Title: EGM_04553 (EF-hand domain-containing protein) in Macaca fascicularis

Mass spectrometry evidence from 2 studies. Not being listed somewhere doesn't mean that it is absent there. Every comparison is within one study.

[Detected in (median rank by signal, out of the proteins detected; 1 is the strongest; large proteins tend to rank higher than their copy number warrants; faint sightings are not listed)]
spinal cord — no. 860 of 5200 (1 study)
cerebral cortex — no. 1000 of 5300 (1 study)
liver — no. 1700 of 4300 (1 study)